**ITPRID2, ITPR interacting domain containing 2 in Sus scrofa [A0A287B737]**

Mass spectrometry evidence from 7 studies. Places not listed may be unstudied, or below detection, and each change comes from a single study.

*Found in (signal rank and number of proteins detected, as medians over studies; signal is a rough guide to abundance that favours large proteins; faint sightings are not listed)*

* endometrium; rank 1000 of 5100 (1 study)
* pancreas; rank 1400 of 6900 (1 study)
* pancreatic ductal organoids; rank 1900 of 8300 (1 study)
* IPEC-J2 cells (Sus scrofa with Salmonella enterica); rank 1000 of 2100 (1 study)
* duodenum; rank 1900 of 3500 (1 study)
* anterior pituitary cells; rank 3400 of 6400 (1 study)
* liver; rank 3400 of 5600 (1 study)